S100A3, Protein S100-A3, Homo sapiens

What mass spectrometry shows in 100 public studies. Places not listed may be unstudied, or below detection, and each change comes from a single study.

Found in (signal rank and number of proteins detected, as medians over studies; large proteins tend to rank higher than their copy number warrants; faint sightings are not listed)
hair shaft — no. 49 of 440 (3 studies, 28 to 55)
A549-ACE2 cells (Homo sapiens with Severe acute respiratory syndrome coronavirus 2) — no. 1300 of 5700 (1 study)
A549-ACE2 cells (Homo sapiens with Severe acute respiratory syndrome-related coronavirus) — no. 1500 of 5700 (1 study)
KGN cells — no. 1300 of 4200 (2 studies, 530 to 2100)
A549 cells (Homo sapiens with Severe acute respiratory syndrome coronavirus 2) — no. 1400 of 4500 (3 studies, 800 to 3200)
A549-ACE2 cells — no. 1600 of 5700 (1 study)
articular chondrocytes — no. 2100 of 7200 (1 study)
SK-OV-3 cells — no. 1700 of 4400 (2 studies, 1500 to 2000)
HCCLM3 cells — no. 2000 of 5800 (1 study)
amniotic fluid cells — no. 1500 of 2700 (1 study)
dermal fibroblasts — no. 2100 of 5000 (3 studies, 1200 to 3500)
lung — no. 2700 of 8300 (2 studies, 2200 to 3200)
SW480 cells — no. 2700 of 7900 (5 studies, 810 to 3900)
foreskin fibroblasts — no. 2800 of 7200 (1 study)
skin fibroblasts — no. 2200 of 4100 (2 studies, 1600 to 2800)
MDA-MB-231 cells — no. 2900 of 6900 (6 studies, 1500 to 4900)
A549 cells (Homo sapiens with Influenza A virus) — no. 3300 of 8600 (3 studies, 2400 to 5200)
SKOV3-IP1 cells — no. 3100 of 6300 (1 study)
K029A cells — no. 3100 of 6300 (1 study)
MFM223 and MDA-MB-231 cells — no. 3400 of 6900 (1 study)
HFFF2 cells (Homo sapiens with Human betaherpesvirus 5) — no. 3400 of 6800 (1 study)
skin — no. 3000 of 5400 (1 study)
A549 cells — no. 3600 of 7200 (15 studies, middle half 2600 to 4200)
A375 cells — no. 3400 of 6000 (6 studies, 1600 to 3800)
PANC-1 cells — no. 4100 of 8400 (3 studies, 2300 to 5500)
MD55A3 cells — no. 3900 of 7700 (1 study)
EA.hy926 cells — no. 4100 of 7900 (2 studies, 3200 to 4900)
MIA PaCa-2 cells — no. 3300 of 4900 (1 study)
A549-hACE2 cells — no. 3800 of 6700 (1 study)
A549-hACE2 cells (Homo sapiens with Severe acute respiratory syndrome coronavirus 2) — no. 3900 of 6700 (1 study)
fibroblasts — no. 4100 of 7300 (1 study)
fibroblasts (Homo sapiens with Murine respirovirus) — no. 4100 of 7300 (1 study)
HUVEC-CS cells — no. 3800 of 5900 (1 study)
GAMG cells — no. 4000 of 6600 (1 study)
SNU-C5 cells (Homo sapiens with Escherichia coli) — no. 4900 of 9100 (1 study)
HFFF-TERT fibroblasts (Homo sapiens with Human betaherpesvirus 5) — no. 4600 of 7800 (1 study)
melanoma cells — no. 4500 of 7400 (1 study)
A549 cells (Homo sapiens with Simian adenovirus Y25 with Severe acute respiratory syndrome coronavirus 2) — no. 4200 of 6400 (1 study)
SNU-C5 cells — no. 4700 of 8000 (1 study)
SW620 cells — no. 4700 of 7900 (1 study)
synovial membrane — no. 4500 of 7000 (1 study)
PC-3 cells — no. 5300 of 9000 (1 study)
skin organoid epidermis — no. 4700 of 7100 (1 study)
glioblastoma cells — no. 5300 of 8700 (2 studies, 4100 to 6500)
head and neck squamous cell carcinoma tumor — no. 6300 of 9200 (1 study)

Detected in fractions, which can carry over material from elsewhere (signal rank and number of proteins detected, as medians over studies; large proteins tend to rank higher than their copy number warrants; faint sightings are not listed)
SW480 cells, culture medium — no. 290 of 5100 (1 study)
MHCC97L cells, culture medium — no. 180 of 1100 (1 study)

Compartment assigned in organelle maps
cytosol — SGBS preadipocytes, A549 cells

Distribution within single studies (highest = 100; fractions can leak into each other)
autonomic ganglia cancer cell lines 100, central nervous system cancer cell lines 18, soft tissue cancer cell lines 9, ovary cancer cell lines 9, down to haematopoietic and lymphoid cancer cell lines 3
MDA-MB-231 cells 100, MDA-MB-468 cells 48, HCC1599 cells 25, HCC1937 cells 25, down to HCC2157 cells 13
foreskin fibroblasts 100, embryoid bodies 19, induced pluripotent stem cells 13
SNU-387 cells 100
SNU-387 cells 100, PH5CM-LTb1 cells 13
SK-OV-3 cells 100, OVSAHO cells 23

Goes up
MDM2 knockout vs non-targeting control, both infected with SARS-CoV-2 — human A549 lung adenocarcinoma cells expressing ACE2 and H2B-mRFP, infected with SARS-CoV-2 — 1.5-fold (n=4)
bleomycin (60 ug/mL, 72 h) vs DMSO control — human A549 lung adenocarcinoma cells — 2-fold (n=5)
cisplatin vs dimethylformamide vehicle — human A549 lung carcinoma cells — 2.1-fold (n=5)
embryoid body differentiation vs undifferentiated stem cells — embryoid bodies differentiated from human H9 embryonic stem cells vs human H9 embryonic stem cells — 1.8-fold (n=3)
neoplastic parenchyma vs histologically healthy acinar parenchyma — microdissected parenchymal regions of pancreas from pancreatic ductal adenocarcinoma patients — 2.5-fold (n=9)
gefitinib-resistant HCC827/GR vs parental HCC827 — human HCC827 lung adenocarcinoma cells — quantified only in GR resistant (n=3)
LPS (24 h) vs unstimulated — human iPSC-derived macrophages (KOLF2 line) differentiated in culture — 2.3-fold (n=3)
pitavastatin (24 h) vs DMSO, in BRAF-inhibitor resistant cells — human K029A melanoma cells — 1.5-fold (n=3)
chronic BRAF-inhibitor resistant vs parental, both DMSO-treated — human K029A melanoma cells — 8.1-fold (n=3)
FGF2 (24 h) vs control — human MCF-7 breast cancer cells — quantified only in FGF2 24 h (n=3)
palbociclib (7 days) vs DMSO, in serum-containing medium — human MDA-MB-231 breast cancer cells — 1.7-fold (n=2)
MDA-MB-231 triple-negative breast cancer cells vs non-tumorigenic MCF-10A cells — human MDA-MB-231 breast cancer cells vs human MCF-10A breast epithelial cells — 11-fold (n=9)
sotorasib plus JWJ-01-306 vs sotorasib alone (3 days) — human pancreatic ductal adenocarcinoma cells — 1.5-fold (n=3)
sotorasib plus JWJ-01-306 vs sotorasib alone (5 days) — human pancreatic ductal adenocarcinoma cells — 2.3-fold (n=3)

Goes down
BRAF-inhibitor-resistant A375R vs parental A375, both DMSO-treated — BRAF-inhibitor-resistant human A375R melanoma cells selected with PLX4032 vs human A375 melanoma cells — 2.1-fold (n=4)
STBD1 siRNA knockdown vs control siRNA — human clear cell renal cell carcinoma (ccRCC) cell line cells — 1.6-fold (n=3)
Plasmax vs DMEM culture medium — human CRL-1620 brain cancer cells — 1.7-fold (n=3)
BRG1 knockout after 8 months vs early time point — human HCT116 colorectal cancer cells — 1.7-fold (n=2)
MG132 (from 2 h after infection) vs no MG132, in vaccinia virus infection at 12 h — human HFFF-TERT fibroblasts — 1.4-fold (n=3)
iPSC 201B7 vs parental dermal fibroblasts — human induced pluripotent stem cells 201B7 vs human dermal fibroblasts HDF1388 in culture — quantified only in Fibroblasts (n=3)
differentiation day 4 (96 h) vs proliferating myoblasts (day -1) — immortalized human KM155C25 skeletal muscle satellite cells — 1.4-fold (n=3)
lung tumor vs normal tumor-adjacent tissue — lung tissue of non-small cell lung cancer patients — 3.1-fold (n=25)
TGF-β1 vs untreated — human LX-2 hepatic stellate cell line lysates — 4.6-fold (n=6)
MZ1-resistant vs parental — human SUM159 breast cancer cells — 42-fold (n=4)
SW620 vs SW480 cells — human SW620 colorectal adenocarcinoma cells vs human SW480 colorectal adenocarcinoma cells — 1.8-fold (n=3)

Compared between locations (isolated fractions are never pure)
cultured fibroblasts vs cultured keratinocytes — Homo sapiens — quantified only in fibroblasts (n=5)
fibroblasts vs iPSCs — Homo sapiens — 7.9-fold higher (n=3)

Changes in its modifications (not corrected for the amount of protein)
S100 phosphorylation (P33764): cisplatin for 24 h vs untreated, V5 control cells — human OVCAR5 ovarian cancer cells — 2.7-fold higher (n=4)